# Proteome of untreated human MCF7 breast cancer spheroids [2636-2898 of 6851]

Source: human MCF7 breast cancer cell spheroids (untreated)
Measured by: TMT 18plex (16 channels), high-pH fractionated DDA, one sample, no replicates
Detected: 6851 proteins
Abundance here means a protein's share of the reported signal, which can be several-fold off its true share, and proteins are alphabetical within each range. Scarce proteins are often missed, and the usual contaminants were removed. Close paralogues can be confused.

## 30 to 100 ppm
AARS2, Alanine--tRNA ligase, mitochondrial
ABHD10, Palmitoyl-protein thioesterase ABHD10, mitochondrial
ABI2, Abl interactor 2
ACAT2, Acetyl-CoA acetyltransferase, cytosolic
AKAP8L, A-kinase anchor protein 8-like
ANKLE2, Ankyrin repeat and LEM domain-containing protein 2
ANKZF1, tRNA endonuclease ANKZF1
APIP, Methylthioribulose-1-phosphate dehydratase
ARF4, ADP-ribosylation factor 4
ARHGAP5, Rho GTPase-activating protein 5
ARRB1, Beta-arrestin-1
ASAH1, Acid ceramidase
ASPSCR1, Tether containing UBX domain for GLUT4
ATG16L1, Autophagy-related protein 16-1
ATP6AP1, V-type proton ATPase subunit S1
BAG1, BAG family molecular chaperone regulator 1
BAIAP2L1, BAR/IMD domain-containing adapter protein 2-like 1
BAZ1A, Bromodomain adjacent to zinc finger domain protein 1A
BICD2, Protein bicaudal D homolog 2
BRD3, Bromodomain-containing protein 3
BUD23, 18S rRNA (guanine-N(7))-methyltransferase
C9orf78, Splicing factor C9orf78
CASP7, Caspase-7
CBFB, Core-binding factor subunit beta
CBL, E3 ubiquitin-protein ligase CBL
CCDC12, Coiled-coil domain-containing protein 12
CCDC167, Coiled-coil domain-containing protein 167
CCDC50, Coiled-coil domain-containing protein 50
CCZ1B, Vacuolar fusion protein CCZ1 homolog B
CDC40, Pre-mRNA-processing factor 17
CDC42EP4, Cdc42 effector protein 4
CETN3, Centrin-3
CIAO3, Cytosolic iron-sulfur assembly component 3
CIT, Citron Rho-interacting kinase
CLPTM1L, Lipid scramblase CLPTM1L
CREBBP, CREB-binding protein
CRTAP, Cartilage-associated protein
CSNK1D, Casein kinase I isoform delta
CST3, Cystatin-C
CTSC, Dipeptidyl peptidase 1
CYB561, Transmembrane ascorbate-dependent reductase CYB561
CZIB, CXXC motif containing zinc binding protein
DCPS, m7GpppX diphosphatase
DCUN1D1, DCN1-like protein 1
DDI2, Protein DDI1 homolog 2
DHRS7, Dehydrogenase/reductase SDR family member 7
DHRS7B, Dehydrogenase/reductase SDR family member 7B
DHX37, Probable ATP-dependent RNA helicase DHX37
DPYD, Dihydropyrimidine dehydrogenase [NADP(+)]
EIF2B5, Translation initiation factor eIF2B subunit epsilon
ELMO2, Engulfment and cell motility protein 2
ELP3, Elongator complex protein 3
EPN1, Epsin-1
ETFDH, Electron transfer flavoprotein-ubiquinone oxidoreductase, mitochondrial
EXOSC5, Exosome complex component RRP46
FAH, Fumarylacetoacetase
FHIP2A, FHF complex subunit HOOK interacting protein 2A
FIP1L1, Pre-mRNA 3'-end-processing factor FIP1
FIS1, Mitochondrial fission 1 protein
FLAD1, FAD synthase
GALNT3, Polypeptide N-acetylgalactosaminyltransferase 3
GAN, Gigaxonin
GBP1, Guanylate-binding protein 1
GCLM, Glutamate--cysteine ligase regulatory subunit
GGPS1, Geranylgeranyl pyrophosphate synthase
GLB1, Beta-galactosidase
GLYR1, Cytokine-like nuclear factor N-PAC
GNE, Bifunctional UDP-N-acetylglucosamine 2-epimerase/N-acetylmannosamine kinase
GPHN, Gephyrin
GPX4, Phospholipid hydroperoxide glutathione peroxidase GPX4
GSTP1, Glutathione S-transferase P
HDHD5, Haloacid dehalogenase-like hydrolase domain-containing 5
HELZ, Probable helicase with zinc finger domain
HK2, Hexokinase-2
HS1BP3, HCLS1-binding protein 3
HS2ST1, Heparan sulfate 2-O-sulfotransferase 1
HSDL1, Inactive hydroxysteroid dehydrogenase-like protein 1
HSPA2, Heat shock-related 70 kDa protein 2
HSPBP1, Hsp70-binding protein 1
IFI35, Interferon-induced 35 kDa protein
IFIT5, Interferon-induced protein with tetratricopeptide repeats 5
IGFBP2, Insulin-like growth factor-binding protein 2
IGSF3, Immunoglobulin superfamily member 3
INTS3, Integrator complex subunit 3
ISCU, Iron-sulfur cluster assembly enzyme ISCU
ITGB5, Integrin beta-5
ITPRID2, Protein ITPRID2
KDM3A, Lysine-specific demethylase 3A
KDM5B, Lysine-specific demethylase 5B
KLF8, Krueppel-like factor 8
KPNA3, Importin subunit alpha-4
LAMTOR3, Ragulator complex protein LAMTOR3
LAS1L, Ribosomal biogenesis protein LAS1L
LMF2, Lipase maturation factor 2
LMO7, LIM domain only protein 7
LPP, Lipoma-preferred partner
LRATD2, Protein LRATD2
LSM3, U6 snRNA-associated Sm-like protein LSm3
LYPLA2, Acyl-protein thioesterase 2
MAN1A2, Mannosyl-oligosaccharide 1,2-alpha-mannosidase IB
MANF, Mesencephalic astrocyte-derived neurotrophic factor
MAP1S, Microtubule-associated protein 1S
MAP2K4, Dual specificity mitogen-activated protein kinase kinase 4
MAPK4, Mitogen-activated protein kinase 4
MAPRE2, Microtubule-associated protein RP/EB family member 2
MDP1, Magnesium-dependent phosphatase 1
MED12, Mediator of RNA polymerase II transcription subunit 12
MED20, Mediator of RNA polymerase II transcription subunit 20
METAP1, Methionine aminopeptidase 1
METAP2, Methionine aminopeptidase 2
MGME1, Mitochondrial genome maintenance exonuclease 1
MLPH, Melanophilin
MPRIP, Myosin phosphatase Rho-interacting protein
MRI1, Methylthioribose-1-phosphate isomerase
MROH1, Maestro heat-like repeat-containing protein family member 1
MRPL12, Large ribosomal subunit protein bL12m
MRPL13, Large ribosomal subunit protein uL13m
MRPL17, Large ribosomal subunit protein bL17m
MRPL21, Large ribosomal subunit protein bL21m
MRPL28, Large ribosomal subunit protein bL28m
MRPL38, Large ribosomal subunit protein mL38
MRPL4, Large ribosomal subunit protein uL4m
MRPL47, Large ribosomal subunit protein uL29m
MRPL9, Large ribosomal subunit protein bL9m
MRPS18A, Large ribosomal subunit protein mL66
MRPS35, Small ribosomal subunit protein mS35
MRRF, Ribosome-recycling factor, mitochondrial
MTIF2, Translation initiation factor IF-2, mitochondrial
MTRES1, Mitochondrial transcription rescue factor 1
MUC1, Mucin-1
MYD88, Myeloid differentiation primary response protein MyD88
NAA35, N-alpha-acetyltransferase 35, NatC auxiliary subunit
NADK2, NAD kinase 2, mitochondrial
NBEAL2, Neurobeachin-like protein 2
NCEH1, Neutral cholesterol ester hydrolase 1
NCK1, SH2/SH3 adapter protein NCK1
NDRG3, Protein NDRG3
NDUFA7, NADH dehydrogenase [ubiquinone] 1 alpha subcomplex subunit 7
NEDD4L, E3 ubiquitin-protein ligase NEDD4-like
NEK7, Serine/threonine-protein kinase Nek7
NEK9, Serine/threonine-protein kinase Nek9
NEU1, Sialidase-1
NIP7, 60S ribosome subunit biogenesis protein NIP7 homolog
NOL10, Nucleolar protein 10
NOL6, Nucleolar protein 6
NOP9, Nucleolar protein 9
NOSIP, Nitric oxide synthase-interacting protein
NPEPL1, Probable aminopeptidase NPEPL1
NPTN, Neuroplastin
NUB1, NEDD8 ultimate buster 1
NUDT14, Uridine diphosphate glucose pyrophosphatase NUDT14
NUDT9, ADP-ribose pyrophosphatase, mitochondrial
NUF2, Kinetochore protein Nuf2
NUP50, Nuclear pore complex protein Nup50
NUP54, Nucleoporin p54
NUP58, Nucleoporin p58/p45
OCRL, Inositol polyphosphate 5-phosphatase OCRL
P3H1, Prolyl 3-hydroxylase 1
PAM16, Mitochondrial import inner membrane translocase subunit TIM16
PDE12, 2',5'-phosphodiesterase 12
PGLS, 6-phosphogluconolactonase
PHF6, PHD finger protein 6
PI4K2A, Phosphatidylinositol 4-kinase type 2-alpha
PIK3R4, Phosphoinositide 3-kinase regulatory subunit 4
PLCG2, 1-phosphatidylinositol 4,5-bisphosphate phosphodiesterase gamma-2
PLEKHA5, Pleckstrin homology domain-containing family A member 5
PMPCB, Mitochondrial-processing peptidase subunit beta
POLDIP2, Polymerase delta-interacting protein 2
POLDIP3, Polymerase delta-interacting protein 3
PPAN, Suppressor of SWI4 1 homolog
PPAT, Amidophosphoribosyltransferase
PPHLN1, Periphilin-1
PPM1A, Protein phosphatase 1A
PPM1B, Protein phosphatase 1B
PPM1H, Protein phosphatase 1H
PPP1R9B, Neurabin-2
PPP6R1, Serine/threonine-protein phosphatase 6 regulatory subunit 1
PRORP, Mitochondrial ribonuclease P catalytic subunit
PSME4, Proteasome activator complex subunit 4
PSMG2, Proteasome assembly chaperone 2
PSPH, Phosphoserine phosphatase
PTCD3, Small ribosomal subunit protein mS39
PTPN2, Tyrosine-protein phosphatase non-receptor type 2
PURA, Transcriptional activator protein Pur-alpha
PWP1, Periodic tryptophan protein 1 homolog
PYM1, Partner of Y14 and mago
RAB25, Ras-related protein Rab-25
RAB32, Ras-related protein Rab-32
RAB5B, Ras-related protein Rab-5B
RAB9A, Ras-related protein Rab-9A
RBBP6, E3 ubiquitin-protein ligase RBBP6
RHBDD2, Rhomboid domain-containing protein 2
RIOX1, Ribosomal oxygenase 1
RMDN3, Regulator of microtubule dynamics protein 3
RNF114, E3 ubiquitin-protein ligase RNF114
RNF214, RING finger protein 214
RNPS1, RNA-binding protein with serine-rich domain 1
RPL14, Large ribosomal subunit protein eL14
RPS6KA1, Ribosomal protein S6 kinase alpha-1
RRAGA, Ras-related GTP-binding protein A
RRM2B, Ribonucleoside-diphosphate reductase subunit M2 B
RTN4, Reticulon-4
SCAF11, Protein SCAF11
SH3KBP1, SH3 domain-containing kinase-binding protein 1
SLC25A4, ADP/ATP translocase 1
SLC27A2, Long-chain fatty acid transport protein 2
SLC35F6, Solute carrier family 35 member F6
SLC39A7, Zinc transporter SLC39A7
SLC67A1, Solute carrier family 67 member A1
SLFN5, Schlafen family member 5
SMG1, Serine/threonine-protein kinase SMG1
SMNDC1, Survival of motor neuron-related-splicing factor 30
SNX15, Sorting nexin-15
SNX8, Sorting nexin-8
SPATS2, Spermatogenesis-associated serine-rich protein 2
SPIN1, Spindlin-1
SQLE, Squalene monooxygenase
SRGAP2, SLIT-ROBO Rho GTPase-activating protein 2
SSR4, Translocon-associated protein subunit delta
STAG1, Cohesin subunit SA-1
STAU2, Double-stranded RNA-binding protein Staufen homolog 2
STK3, Serine/threonine-protein kinase 3
STX16, Syntaxin-16
STX4, Syntaxin-4
STX6, Syntaxin-6
SYNJ2, Synaptojanin-2
SYNJ2BP, Synaptojanin-2-binding protein
TACC1, Transforming acidic coiled-coil-containing protein 1
TANC2, Protein TANC2
TDRKH, Tudor and KH domain-containing protein
TELO2, Telomere length regulation protein TEL2 homolog
THOC3, THO complex subunit 3
TMEM109, Voltage-gated monoatomic cation channel TMEM109
TMEM120A, Transmembrane protein 120A
TMEM126A, Transmembrane protein 126A
TMEM87B, Transmembrane protein 87B
TMEM9, Proton-transporting V-type ATPase complex assembly regulator TMEM9
TMX2, Thioredoxin-related transmembrane protein 2
TNPO2, Transportin-2
TPMT, Thiopurine S-methyltransferase
TRAPPC4, Trafficking protein particle complex subunit 4
TRIM56, E3 ubiquitin-protein ligase TRIM56
TRIO, Triple functional domain protein
TRIP10, Cdc42-interacting protein 4
UBA5, Ubiquitin-like modifier-activating enzyme 5
UBQLN4, Ubiquilin-4
UFM1, Ubiquitin-fold modifier 1
UNC119B, Protein unc-119 homolog B
UQCRFS1, Cytochrome b-c1 complex subunit Rieske, mitochondrial
USP4, Ubiquitin carboxyl-terminal hydrolase 4
VANGL1, Vang-like protein 1
VPS18, Vacuolar protein sorting-associated protein 18 homolog
VPS28, Vacuolar protein sorting-associated protein 28 homolog
VTI1B, Vesicle transport through interaction with t-SNAREs homolog 1B
WDR11, WD repeat-containing protein 11
WDR26, WD repeat-containing protein 26
WDR33, pre-mRNA 3' end processing protein WDR33
WDR55, WD repeat-containing protein 55
WDR75, WD repeat-containing protein 75
WRNIP1, ATPase WRNIP1
XPO4, Exportin-4
YTHDF2, YTH domain-containing family protein 2
ZC3H13, Zinc finger CCCH domain-containing protein 13